## Chlorocebus sabaeus SNRPD2 Small nuclear ribonucleoprotein Sm D2

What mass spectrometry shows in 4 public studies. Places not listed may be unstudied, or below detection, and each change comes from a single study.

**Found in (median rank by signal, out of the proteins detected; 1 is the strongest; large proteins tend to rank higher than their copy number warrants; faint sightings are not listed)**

* COS-7 cells  #420 of 7900 (1 study)
* Vero E6 cells  #340 of 5100 (2 studies, 170 to 510)
* Vero E6 cells (Chlorocebus sabaeus with Severe acute respiratory syndrome coronavirus 2)  #550 of 4400 (3 studies, 150 to 570)